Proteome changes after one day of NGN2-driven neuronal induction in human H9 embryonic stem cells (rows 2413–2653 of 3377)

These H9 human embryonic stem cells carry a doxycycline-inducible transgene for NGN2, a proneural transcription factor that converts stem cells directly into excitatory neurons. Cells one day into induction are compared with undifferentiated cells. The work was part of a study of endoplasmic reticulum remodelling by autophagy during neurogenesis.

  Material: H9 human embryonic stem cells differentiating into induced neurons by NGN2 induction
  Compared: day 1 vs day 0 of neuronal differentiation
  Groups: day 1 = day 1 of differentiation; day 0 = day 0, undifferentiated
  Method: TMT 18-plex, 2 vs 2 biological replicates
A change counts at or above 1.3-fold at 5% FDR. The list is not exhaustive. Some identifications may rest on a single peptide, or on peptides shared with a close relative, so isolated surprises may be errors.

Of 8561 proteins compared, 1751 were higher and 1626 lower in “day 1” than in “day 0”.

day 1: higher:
Gene,Protein,Factor,Same direction in
ZBED6,Zinc finger BED domain-containing protein 6,1.5-fold,2/2
FAM219A,Protein FAM219A,1.5-fold,2/2
PTPRS,Receptor-type tyrosine-protein phosphatase S,1.5-fold,2/2
PAX5,Paired box protein Pax-5,1.5-fold,2/2
GKAP1,G kinase-anchoring protein 1,1.5-fold,2/2
MGST3,"Glutathione S-transferase 3, mitochondrial",1.5-fold,2/2
FRRS1,Ferric-chelate reductase 1,1.5-fold,2/2
YWHAE,14-3-3 protein epsilon,1.5-fold,2/2
STRADB,STE20-related kinase adapter protein beta,1.5-fold,2/2
SLC27A1,Long-chain fatty acid transport protein 1,1.5-fold,2/2
CGGBP1,CGG triplet repeat-binding protein 1,1.5-fold,2/2
STRIP2,Striatin-interacting protein 2,1.5-fold,2/2
SLC35F6,Solute carrier family 35 member F6,1.5-fold,2/2
SLC23A2,Solute carrier family 23 member 2,1.5-fold,2/2
SLC26A2,Sulfate transporter,1.5-fold,2/2
PI4KA,Phosphatidylinositol 4-kinase alpha,1.5-fold,2/2
HEXD,Hexosaminidase D,1.5-fold,2/2
ST3GAL2,"CMP-N-acetylneuraminate-beta-galactosamide-alpha-2,3-sialyltransferase 2",1.5-fold,2/2
KYAT3,Kynurenine--oxoglutarate transaminase 3,1.5-fold,2/2
PPFIA3,Liprin-alpha-3,1.5-fold,2/2
LIN54,Protein lin-54 homolog,1.5-fold,2/2
AGPAT2,1-acyl-sn-glycerol-3-phosphate acyltransferase beta,1.5-fold,2/2
WDR47,WD repeat-containing protein 47,1.5-fold,2/2
STX12,Syntaxin-12,1.5-fold,2/2
AKR1A1,Aldo-keto reductase family 1 member A1,1.5-fold,2/2
AKT3,RAC-gamma serine/threonine-protein kinase,1.5-fold,2/2
ILKAP,Integrin-linked kinase-associated serine/threonine phosphatase 2C,1.5-fold,2/2
COLGALT2,Procollagen galactosyltransferase 2,1.5-fold,2/2
SMAD1,Mothers against decapentaplegic homolog 1,1.5-fold,2/2
SARDH,"Sarcosine dehydrogenase, mitochondrial",1.5-fold,2/2
BAG1,BAG family molecular chaperone regulator 1,1.5-fold,2/2
FLVCR2,Choline/ethanolamine transporter FLVCR2,1.5-fold,2/2
GNB3,Guanine nucleotide-binding protein G(I)/G(S)/G(T) subunit beta-3,1.5-fold,2/2
ZNHIT6,Box C/D snoRNA protein 1,1.5-fold,2/2
DMWD,Dystrophia myotonica WD repeat-containing protein,1.5-fold,2/2
ARFGAP3,ADP-ribosylation factor GTPase-activating protein 3,1.5-fold,2/2
SCYL3,Protein-associating with the carboxyl-terminal domain of ezrin,1.5-fold,2/2
INKA1,PAK4-inhibitor INKA1,1.5-fold,2/2
OSTC,Oligosaccharyltransferase complex subunit OSTC,1.4-fold,2/2
LYPLAL1,Lysophospholipase-like protein 1,1.4-fold,2/2
PRKCG,Protein kinase C gamma type,1.4-fold,2/2
MTMR1,Phosphatidylinositol-3-phosphate phosphatase MTMR1,1.4-fold,2/2
TANGO2,Transport and Golgi organization protein 2 homolog,1.4-fold,2/2
CARD8,Caspase recruitment domain-containing protein 8,1.4-fold,2/2
SNCA,Alpha-synuclein,1.4-fold,2/2
MT-CO3,Cytochrome c oxidase subunit 3,1.4-fold,2/2
SIL1,Nucleotide exchange factor SIL1,1.4-fold,2/2
MPC2,Mitochondrial pyruvate carrier 2,1.4-fold,2/2
NDUFB3,NADH dehydrogenase [ubiquinone] 1 beta subcomplex subunit 3,1.4-fold,2/2
SRSF12,Serine/arginine-rich splicing factor 12,1.4-fold,2/2
KCTD21,BTB/POZ domain-containing protein KCTD21,1.4-fold,2/2
DSTYK,Dual serine/threonine and tyrosine protein kinase,1.4-fold,2/2
NAPB,Beta-soluble NSF attachment protein,1.4-fold,2/2
LIN7A,Protein lin-7 homolog A,1.4-fold,2/2
CRYBG3,Very large A-kinase anchor protein,1.4-fold,2/2
ARCN1,Coatomer subunit delta,1.4-fold,2/2
SH3RF1,E3 ubiquitin-protein ligase SH3RF1,1.4-fold,2/2
PRCP,Lysosomal Pro-X carboxypeptidase,1.4-fold,2/2
ATP8B2,Phospholipid-transporting ATPase ID,1.4-fold,2/2
MAPRE2,Microtubule-associated protein RP/EB family member 2,1.4-fold,2/2
ABCD3,ATP-binding cassette sub-family D member 3,1.4-fold,2/2
RMDN2,Regulator of microtubule dynamics protein 2,1.4-fold,2/2
YWHAZ,14-3-3 protein zeta/delta,1.4-fold,2/2
TSPAN6,Tetraspanin-6,1.4-fold,2/2
BORCS6,BLOC-1-related complex subunit 6,1.4-fold,2/2
POMT2,Protein O-mannosyl-transferase 2,1.4-fold,2/2
OPTN,Optineurin,1.4-fold,2/2
COL22A1,Collagen alpha-1(XXII) chain,1.4-fold,2/2
TFDP2,Transcription factor Dp-2,1.4-fold,2/2
GALNT10,Polypeptide N-acetylgalactosaminyltransferase 10,1.4-fold,2/2
UBAC1,Ubiquitin-associated domain-containing protein 1,1.4-fold,2/2
TPD52L1,Tumor protein D53,1.4-fold,2/2
RBM20,RNA-binding protein 20,1.4-fold,2/2
NDST1,Bifunctional heparan sulfate N-deacetylase/N-sulfotransferase 1,1.4-fold,2/2
SMPDL3A,Cyclic GMP-AMP phosphodiesterase SMPDL3A,1.4-fold,2/2
KLHL11,Kelch-like protein 11,1.4-fold,2/2
GPD1L,Glycerol-3-phosphate dehydrogenase 1-like protein,1.4-fold,2/2
CDH13,Cadherin-13,1.4-fold,2/2
NYNRIN,Protein NYNRIN,1.4-fold,2/2
CNTFR,Ciliary neurotrophic factor receptor subunit alpha,1.4-fold,2/2
PIGQ,Phosphatidylinositol N-acetylglucosaminyltransferase subunit Q,1.4-fold,2/2
UBE3B,Ubiquitin-protein ligase E3B,1.4-fold,2/2
USP30,Ubiquitin carboxyl-terminal hydrolase 30,1.4-fold,2/2
PABPC4L,Polyadenylate-binding protein 4-like,1.4-fold,2/2
RTN4RL1,Reticulon-4 receptor-like 1,1.4-fold,2/2
BCAT1,"Branched-chain-amino-acid aminotransferase, cytosolic",1.4-fold,2/2
LAMA5,Laminin subunit alpha-5,1.4-fold,2/2
PRAF2,PRA1 family protein 2,1.4-fold,2/2
DCTD,Deoxycytidylate deaminase,1.4-fold,2/2
IL1RAP,Interleukin-1 receptor accessory protein,1.4-fold,2/2
TEAD2,Transcriptional enhancer factor TEF-4,1.4-fold,2/2
STRN3,Striatin-3,1.4-fold,2/2
ERH,Enhancer of rudimentary homolog,1.4-fold,2/2
NCSTN,Nicastrin,1.4-fold,2/2
PRPF19,Pre-mRNA-processing factor 19,1.4-fold,2/2
DCLK2,Serine/threonine-protein kinase DCLK2,1.4-fold,2/2
ANO8,Anoctamin-8,1.4-fold,2/2
ETF1,Eukaryotic peptide chain release factor subunit 1,1.4-fold,2/2
PPP1R3D,Protein phosphatase 1 regulatory subunit 3D,1.4-fold,2/2
C2CD2L,Phospholipid transfer protein C2CD2L,1.4-fold,2/2
SBDS,Ribosome maturation protein SBDS,1.4-fold,2/2
MAPK1,Mitogen-activated protein kinase 1,1.4-fold,2/2
WDR11,WD repeat-containing protein 11,1.4-fold,2/2
GPR107,Protein GPR107,1.4-fold,2/2
ACSF2,"Medium-chain acyl-CoA ligase ACSF2, mitochondrial",1.4-fold,2/2
LTBP1,Latent-transforming growth factor beta-binding protein 1,1.4-fold,2/2
POC5,Centrosomal protein POC5,1.4-fold,2/2
STK38,Serine/threonine-protein kinase 38,1.4-fold,2/2
ANP32B,Acidic leucine-rich nuclear phosphoprotein 32 family member B,1.4-fold,2/2
PTDSS1,Phosphatidylserine synthase 1,1.4-fold,2/2
RPA3,Replication protein A 14 kDa subunit,1.4-fold,2/2
MIF,Macrophage migration inhibitory factor,1.4-fold,2/2
NTAN1,Protein N-terminal asparagine amidohydrolase,1.4-fold,2/2
NFYB,Nuclear transcription factor Y subunit beta,1.4-fold,2/2
MTUS2,Microtubule-associated tumor suppressor candidate 2,1.4-fold,2/2
OTUD7A,OTU domain-containing protein 7A,1.4-fold,2/2
DSG3,Desmoglein-3,1.4-fold,2/2
MAP2K4,Dual specificity mitogen-activated protein kinase kinase 4,1.4-fold,2/2
ATF6,Cyclic AMP-dependent transcription factor ATF-6 alpha,1.4-fold,2/2
WIPI2,WD repeat domain phosphoinositide-interacting protein 2,1.4-fold,2/2

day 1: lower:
Symbol,Name,Factor,Same direction in
DDX28,Probable ATP-dependent RNA helicase DDX28,1.4-fold,2/2
CLIP2,CAP-Gly domain-containing linker protein 2,1.4-fold,2/2
HSP90AB1,Heat shock protein HSP 90-beta,1.4-fold,2/2
BLM,RecQ-like DNA helicase BLM,1.4-fold,2/2
OFD1,Centriole and centriolar satellite protein OFD1,1.4-fold,2/2
RBBP8,DNA endonuclease RBBP8,1.4-fold,2/2
KIN,DNA/RNA-binding protein KIN17,1.4-fold,2/2
BCL9L,B-cell CLL/lymphoma 9-like protein,1.4-fold,2/2
TENM3,Teneurin-3,1.4-fold,2/2
URB1,Nucleolar pre-ribosomal-associated protein 1,1.4-fold,2/2
CBLL1,E3 ubiquitin-protein ligase Hakai,1.4-fold,2/2
D2HGDH,"D-2-hydroxyglutarate dehydrogenase, mitochondrial",1.4-fold,2/2
COL26A1,Collagen alpha-1(XXVI) chain,1.4-fold,2/2
DPEP1,Dipeptidase 1,1.4-fold,2/2
PAFAH1B3,Platelet-activating factor acetylhydrolase IB subunit alpha1,1.4-fold,2/2
FDFT1,Squalene synthase,1.4-fold,2/2
NEPRO,Nucleolus and neural progenitor protein,1.4-fold,2/2
DNAJC21,DnaJ homolog subfamily C member 21,1.4-fold,2/2
CEP131,Centrosomal protein of 131 kDa,1.4-fold,2/2
NACC1,Nucleus accumbens-associated protein 1,1.4-fold,2/2
LHFPL6,LHFPL tetraspan subfamily member 6 protein,1.4-fold,2/2
ZNF687,Zinc finger protein 687,1.4-fold,2/2
C1GALT1,Glycoprotein-N-acetylgalactosamine 3-beta-galactosyltransferase 1,1.4-fold,2/2
MAGED2,Melanoma-associated antigen D2,1.4-fold,2/2
ADGRL1,Adhesion G protein-coupled receptor L1,1.4-fold,2/2
ZC3H15,Zinc finger CCCH domain-containing protein 15,1.4-fold,2/2
MRM1,"rRNA methyltransferase 1, mitochondrial",1.4-fold,2/2
OBSL1,Obscurin-like protein 1,1.4-fold,2/2
LPCAT4,Lysophospholipid acyltransferase LPCAT4,1.4-fold,2/2
HDGFL2,Hepatoma-derived growth factor-related protein 2,1.4-fold,2/2
STEEP1,STING ER exit protein,1.4-fold,2/2
ZC3H13,Zinc finger CCCH domain-containing protein 13,1.4-fold,2/2
WTAP,Pre-mRNA-splicing regulator WTAP,1.4-fold,2/2
SAFB2,Scaffold attachment factor B2,1.4-fold,2/2
SEC14L1,SEC14-like protein 1,1.4-fold,2/2
EXOSC3,Exosome complex component RRP40,1.4-fold,2/2
HTRA1,Serine protease HTRA1,1.4-fold,2/2
TYMS,Thymidylate synthase,1.4-fold,2/2
RBBP6,E3 ubiquitin-protein ligase RBBP6,1.4-fold,2/2
CUL4A,Cullin-4A,1.4-fold,2/2
KYAT1,Kynurenine--oxoglutarate transaminase 1,1.4-fold,2/2
DNAJC4,DnaJ homolog subfamily C member 4,1.4-fold,2/2
IGF2BP3,Insulin-like growth factor 2 mRNA-binding protein 3,1.4-fold,2/2
SNTB1,Beta-1-syntrophin,1.4-fold,2/2
DDX5,Probable ATP-dependent RNA helicase DDX5,1.4-fold,2/2
ZNHIT2,Zinc finger HIT domain-containing protein 2,1.4-fold,2/2
TAPBP,Tapasin,1.4-fold,2/2
SRP14,Signal recognition particle 14 kDa protein,1.4-fold,2/2
CEP41,Centrosomal protein of 41 kDa,1.4-fold,2/2
SRFBP1,Serum response factor-binding protein 1,1.4-fold,2/2
RIPK1,Receptor-interacting serine/threonine-protein kinase 1,1.4-fold,2/2
ADNP2,Activity-dependent neuroprotector homeobox protein 2,1.4-fold,2/2
PSMB3,Proteasome subunit beta type-3,1.4-fold,2/2
NDC1,Nucleoporin NDC1,1.4-fold,2/2
CDR2,Cerebellar degeneration-related protein 2,1.4-fold,2/2
FAT1,Protocadherin Fat 1,1.4-fold,2/2
MTA3,Metastasis-associated protein MTA3,1.4-fold,2/2
TEX2,Testis-expressed protein 2,1.4-fold,2/2
SURF6,Surfeit locus protein 6,1.4-fold,2/2
GLDC,"Glycine dehydrogenase (decarboxylating), mitochondrial",1.4-fold,2/2
TANGO6,Transport and Golgi organization protein 6 homolog,1.4-fold,2/2
NCBP2AS2,Protein NCBP2AS2,1.4-fold,2/2
DHPS,Deoxyhypusine synthase,1.4-fold,2/2
CRTAP,Cartilage-associated protein,1.4-fold,2/2
CCDC174,Coiled-coil domain-containing protein 174,1.4-fold,2/2
PAFAH2,"Platelet-activating factor acetylhydrolase 2, cytoplasmic",1.4-fold,2/2
DDX49,Probable ATP-dependent RNA helicase DDX49,1.4-fold,2/2
IFT74,Intraflagellar transport protein 74 homolog,1.4-fold,2/2
DCP2,m7GpppN-mRNA hydrolase,1.4-fold,2/2
PTBP3,Polypyrimidine tract-binding protein 3,1.4-fold,2/2
HDAC3,Histone deacetylase 3,1.4-fold,2/2
C2CD5,C2 domain-containing protein 5,1.4-fold,2/2
IPO4,Importin-4,1.4-fold,2/2
CLIC1,Chloride intracellular channel protein 1,1.4-fold,2/2
GIPC1,PDZ domain-containing protein GIPC1,1.4-fold,2/2
RRP12,RRP12-like protein,1.4-fold,2/2
ARFGEF3,Brefeldin A-inhibited guanine nucleotide-exchange protein 3,1.4-fold,2/2
LCK,Tyrosine-protein kinase Lck,1.4-fold,2/2
AURKA,Aurora kinase A,1.4-fold,2/2
ZC3HAV1,Zinc finger CCCH-type antiviral protein 1,1.4-fold,2/2
PSMG4,Proteasome assembly chaperone 4,1.4-fold,2/2
TOM1L1,TOM1-like protein 1,1.4-fold,2/2
CYC1,"Cytochrome c1, heme protein, mitochondrial",1.4-fold,2/2
L1RE1,LINE-1 retrotransposable element ORF1 protein,1.4-fold,2/2
STAU2,Double-stranded RNA-binding protein Staufen homolog 2,1.4-fold,2/2
CENPV,Centromere protein V,1.4-fold,2/2
KIF14,Kinesin-like protein KIF14,1.4-fold,2/2
PIP4K2A,Phosphatidylinositol 5-phosphate 4-kinase type-2 alpha,1.4-fold,2/2
TFIP11,Tuftelin-interacting protein 11,1.4-fold,2/2
TRMT44,Probable tRNA (uracil-O(2)-)-methyltransferase,1.4-fold,2/2
LRIG2,Leucine-rich repeats and immunoglobulin-like domains protein 2,1.4-fold,2/2
DMAC1,Distal membrane-arm assembly complex protein 1,1.4-fold,2/2
RAN,GTP-binding nuclear protein Ran,1.4-fold,2/2
GLTP,Glycolipid transfer protein,1.4-fold,2/2
ZCCHC3,Zinc finger CCHC domain-containing protein 3,1.4-fold,2/2
STXBP3,Syntaxin-binding protein 3,1.4-fold,2/2
CSDE1,Cold shock domain-containing protein E1,1.4-fold,2/2
BUD31,Protein BUD31 homolog,1.4-fold,2/2
SORBS2,Sorbin and SH3 domain-containing protein 2,1.4-fold,2/2
MED1,Mediator of RNA polymerase II transcription subunit 1,1.4-fold,2/2
RTF1,RNA polymerase-associated protein RTF1 homolog,1.4-fold,2/2
QRICH1,Transcriptional regulator QRICH1,1.4-fold,2/2
MTFP1,Mitochondrial fission process protein 1,1.4-fold,2/2
TAF3,Transcription initiation factor TFIID subunit 3,1.4-fold,2/2
RPL35,Large ribosomal subunit protein uL29,1.4-fold,2/2
KLHL24,Kelch-like protein 24,1.4-fold,2/2
NQO2,Ribosyldihydronicotinamide dehydrogenase [quinone],1.4-fold,2/2
PDAP1,28 kDa heat- and acid-stable phosphoprotein,1.4-fold,2/2
BRCC3,Lys-63-specific deubiquitinase BRCC36,1.4-fold,2/2
RPP40,Ribonuclease P protein subunit p40,1.4-fold,2/2
CARD10,Caspase recruitment domain-containing protein 10,1.4-fold,2/2
ZNF106,Zinc finger protein 106,1.4-fold,2/2
DPYSL3,Dihydropyrimidinase-related protein 3,1.4-fold,2/2
SRXN1,Sulfiredoxin-1,1.4-fold,2/2
INO80C,INO80 complex subunit C,1.4-fold,2/2
MGA,MAX gene-associated protein,1.4-fold,2/2
SLC44A1,Choline transporter-like protein 1,1.4-fold,2/2
CHKB,Choline/ethanolamine kinase,1.4-fold,2/2
ARMCX1,Armadillo repeat-containing X-linked protein 1,1.4-fold,2/2
TMEM201,Transmembrane protein 201,1.4-fold,2/2
TRAF3IP1,TRAF3-interacting protein 1,1.4-fold,2/2